**XP_005662598.1, reticulon-4 isoform X3 in Sus scrofa**

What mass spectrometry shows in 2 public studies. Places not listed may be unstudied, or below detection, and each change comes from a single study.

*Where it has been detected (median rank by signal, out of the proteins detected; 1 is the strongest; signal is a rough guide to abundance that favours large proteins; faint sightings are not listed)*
muscle satellite cells	rank 150 of 2700 (1 study)
triceps brachii muscle	rank 150 of 950 (1 study)
biceps femoris muscle	rank 180 of 910 (1 study)
heart	rank 530 of 900 (1 study)

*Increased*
satellite cells isolated from skeletal muscle of 3-day-old pigs and expanded in culture | differentiated vs proliferating, DMD | 2.4x (n=4)